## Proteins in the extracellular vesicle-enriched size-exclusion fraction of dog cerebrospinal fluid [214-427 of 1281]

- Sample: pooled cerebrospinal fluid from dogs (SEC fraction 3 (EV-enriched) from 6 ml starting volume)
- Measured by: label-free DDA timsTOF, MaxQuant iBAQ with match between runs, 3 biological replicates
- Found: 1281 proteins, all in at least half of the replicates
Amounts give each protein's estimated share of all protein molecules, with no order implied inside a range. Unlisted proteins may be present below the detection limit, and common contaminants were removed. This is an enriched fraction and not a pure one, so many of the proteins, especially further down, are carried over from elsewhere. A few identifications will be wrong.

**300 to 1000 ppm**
A0A5F4C1S5 (Ig-like domain-containing protein); AFP (Alpha fetoprotein); ANXA4 (Annexin A4); AQP1 (Aquaporin-1); ARHGDIA (Rho GDP dissociation inhibitor alpha); B4GAT1 (Beta-1,4-glucuronyltransferase 1); BPNT1 (3(2), 5-bisphosphate nucleotidase 1); C1QA (Complement C1q subcomponent subunit A); C8B (Complement component 8 subunit beta); CLTA (Clathrin light chain A); COL4A2 (Collagen type IV alpha 2 chain); CP (Ceruloplasmin); CRP (Pentaxin).
CST6 (Cystatin E/M); DYNLRB1 (Dynein light chain roadblock); ENPP2 (Ectonucleotide pyrophosphatase/phosphodiesterase 2); FAM3C (Protein FAM3C); FGL2 (Fibrinogen like 2); GDI1 (Rab GDP dissociation inhibitor alpha); GOT1 (Aspartate aminotransferase); HRG (Histidine rich glycoprotein); HYAL1 (Hyaluronidase); IGFBP2 (Insulin-like growth factor-binding protein 2); ITIH3 (Uncharacterized protein); J9P9J6 (Uncharacterized protein); KRT127 (IF rod domain-containing protein).
LAMA2 (Laminin subunit alpha 2); LAMB2 (Laminin subunit beta 2); LOC102155289 (Elongation factor 1-alpha); LOC479912 (Glutathione transferase); mif (Macrophage migration inhibitory factor); MYL6 (Uncharacterized protein); NPC2 (NPC intracellular cholesterol transporter 2); NPTN (Neuroplastin); P01785 (Ig heavy chain V region MOO); PI16 (Peptidase inhibitor 16); PRG4 (Proteoglycan 4); Q7M321 (Plasmin); QSOX1 (Sulfhydryl oxidase).
RAB11A (Ras-related protein Rab-11A); RAB7A (Ras-related protein Rab-7a); RBP1 (Retinol binding protein 1); RELN (Reelin); RHOG (Ras homolog family member G); SERPINA5 (SERPIN domain-containing protein); SHBG (Sex hormone binding globulin); SLC12A2 (Solute carrier family 12 member 2); SLC38A3 (Solute carrier family 38 member 3); SLC3A2 (Solute carrier family 3 member 2); SLC44A2 (Solute carrier family 44 member 2); SLC9A3R1 (Na(+)/H(+) exchange regulatory cofactor NHE-RF); SPARC (Osteonectin).
SRPX (Uncharacterized protein); ST13 (TPR_REGION domain-containing protein); THBS4 (Thrombospondin 4); WFIKKN2 (Uncharacterized protein); YWHAB (Tyrosine 3-monooxygenase/tryptophan 5-monooxygenase activation protein beta).

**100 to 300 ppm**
A0A5F4BTM1 (Ig-like domain-containing protein); A0A5F4CSD5 (Ig-like domain-containing protein); A0A5F4DC46 (Endostatin domain-containing protein); A0A5F4DCY9 (Ig-like domain-containing protein); A0A5F4DJ18 (Ig-like domain-containing protein); ABI3BP (ABI family member 3 binding protein); ACAN (Aggrecan core protein); ADAM22 (ADAM metallopeptidase domain 22); AEBP1 (AE binding protein 1); ALDOA (Fructose-bisphosphate aldolase); ALDOC (Fructose-bisphosphate aldolase); AMBP (Alpha-1-microglobulin); ANGPT4 (Angiopoietin 4); ANXA7 (Annexin); APOC4 (Apolipoprotein C-IV); APOM (Apolipoprotein M); ARF4 (ADP ribosylation factor 4); ARF6 (ADP ribosylation factor 6); ARG1 (Arginase); ARL13B (ADP ribosylation factor like GTPase 13B); ATP2B2 (Calcium-transporting ATPase); AZGP1 (Alpha-2-glycoprotein 1, zinc-binding); BASP1 (Brain abundant membrane attached signal protein 1); BLMH (Bleomycin hydrolase).
BST2 (Bone marrow stromal antigen 2 type 2); C1QTNF5 (C1q and TNF related 5); C6 (Complement component C6); C6H16orf89 (Chromosome 6 C16orf89 homolog); C8A (Complement C8 alpha chain); C8G (Complement C8 gamma chain); CA4 (Carbonic anhydrase); CACNA2D1 (Calcium voltage-gated channel auxiliary subunit alpha2delta 1); CBLN3 (Cerebellin 3 precursor); CCDC92 (Coiled-coil domain containing 92); CCL14 (C-C motif chemokine); CD109 (CD109 molecule); CD55 (CD55 molecule); CD9 (Tetraspanin); CDC42 (Cell division control protein 42 homolog); CDH2 (Cadherin-2); CHGB (Chromogranin B); CHL1 (Cell adhesion molecule L1 like); CLIC1 (Chloride intracellular channel protein); CLSTN1 (Uncharacterized protein); CRTAC1 (Cartilage acidic protein 1); CSNK1A1 (Protein kinase domain-containing protein); CTHRC1 (Collagen triple helix repeat containing 1); CTSC (Dipeptidyl peptidase 1).
CTSD (Cathepsin D); DAG1 (Dystroglycan 1); DLA-DRA (Ig-like domain-containing protein); DLA-DRB1 (MHC class II antigen beta chain); DLA88 (DLA class I alpha chain); DPYSL2 (Dihydropyrimidinase-related protein 2); DSP (Desmoplakin); DYNLL2 (Dynein light chain); ECM2 (Extracellular matrix protein 2); EEF2 (Eukaryotic translation elongation factor 2); EMILIN1 (Elastin microfibril interfacer 1); F5 (Coagulation factor V); FABP4 (Adipocyte-type fatty acid-binding protein); FKBP1A (Peptidylprolyl isomerase); GAS6 (Growth arrest specific 6); GDI2 (Rab GDP dissociation inhibitor beta); GNAI3 (G protein subunit alpha i3); GNAQ (Guanine nucleotide-binding protein G(q) subunit alpha); GNAS (Guanine nucleotide-binding protein G(s) subunit alpha); GOLM1 (Golgi membrane protein 1); GPC4 (Glypican 4); GPI (Glucose-6-phosphate isomerase); H1-0 (H1.0 linker histone); H4C7 (Histone H4).
HAPLN1 (Hyaluronan and proteoglycan link protein 1); HAPLN2 (Hyaluronan and proteoglycan link protein 2); HRAS (HRas proto-oncogene, GTPase); HSP90AB1 (HATPase_c domain-containing protein); HSPA13 (Heat shock 70 kDa protein 13); HSPB1 (Heat shock protein beta-1); IDH1 (Isocitrate dehydrogenase); IFT20 (Intraflagellar transport 20); IGFBP7 (Insulin like growth factor binding protein 7); ISLR (Immunoglobulin superfamily containing leucine rich repeat); ITGB2 (Integrin beta); JUP (Junction plakoglobin); LAMB1 (Laminin subunit beta 1); LDHA (L-lactate dehydrogenase); LOC102155886 (Serum amyloid A protein); LOC480601 (SCY domain-containing protein); LOC484897 (Uncharacterized protein); LOC491817 (Uncharacterized protein); LOC607889 (UBC core domain-containing protein); LOC609365 (Uncharacterized protein); LYZF1 (Lysozyme C, spleen isozyme); MAMDC2 (MAM domain containing 2); MELTF (Melanotransferrin); MFAP2 (Microfibril associated protein 2).
MFAP5 (Microfibril associated protein 5); MFRP (Uncharacterized protein); MMP-2 (72 kDa gelatinase); MOXD1 (Monooxygenase DBH like 1); MPZL1 (Myelin protein zero like 1); MYOC (Myocilin); NCAM2 (Neural cell adhesion molecule 2); NID2 (Nidogen 2); NPTX1 (Neuronal pentraxin 1); NRCAM (Neuronal cell adhesion molecule); NUCB1 (Nucleobindin-1); OAF (Out at first protein homolog); OMD (Osteomodulin); OPCML (Opioid binding protein/cell adhesion molecule like); PAM (Peptidylglycine alpha-amidating monooxygenase); PARK7 (Maillard deglycase); PCMT1 (Protein-L-isoaspartate O-methyltransferase); PEBP4 (Phosphatidylethanolamine binding protein 4); PIK3IP1 (Phosphoinositide-3-kinase interacting protein 1); PLA2G7 (Platelet-activating factor acetylhydrolase); PLXDC2 (Plexin domain containing 2); PNP (Purine nucleoside phosphorylase); PRDX2 (Peroxiredoxin 2); PRDX5 (Thioredoxin-dependent peroxiredoxin).
PSMB3 (Proteasome subunit beta); PSMB5 (Proteasome subunit beta); PSMB6 (Proteasome subunit beta); PTPRZ1 (Protein-tyrosine-phosphatase); RAB2A (Ras-related protein Rab-2A); RAB5A (Ras-related protein Rab-5A); RAB6A (RAB6A, member RAS oncogene family); RARRES1 (Retinoic acid receptor responder 1); RARRES2 (Chemerin); RLBP1 (Retinaldehyde binding protein 1); S100A1 (Protein S100); S100A10 (Calpactin I light chain); S100A11 (Protein S100); SCRG1 (Stimulator of chondrogenesis 1); SDCBP (Uncharacterized protein); SERPINA4 (Serpin family A member 4); SERPINI1 (Serpin family I member 1); SLC6A12 (Sodium- and chloride-dependent GABA transporter 2); SMPDL3A (Acid sphingomyelinase-like phosphodiesterase); SNAP23 (Synaptosomal-associated protein); SORD (Sorbitol dehydrogenase); SRI (Sorcin); SSC5D (Scavenger receptor cysteine rich family member with 5 domains); SSPO (SCO-spondin).
TGM2 (Transglutaminase 2); TIMP1 (Metalloproteinase inhibitor 1); TIMP2 (Metalloproteinase inhibitor 2); TINAGL1 (Tubulointerstitial nephritis antigen like 1); TMEM132A (Transmembrane protein 132A); TNC (Tenascin C); TUBB (Tubulin beta chain); UBA1 (Ubiquitin-activating enzyme E1); VAT1 (Vesicle amine transport 1); VAT1L (Vesicle amine transport 1 like); VCAM1 (Vascular cell adhesion protein 1); VGF (VGF nerve growth factor inducible); VWA1 (von Willebrand factor A domain containing 1).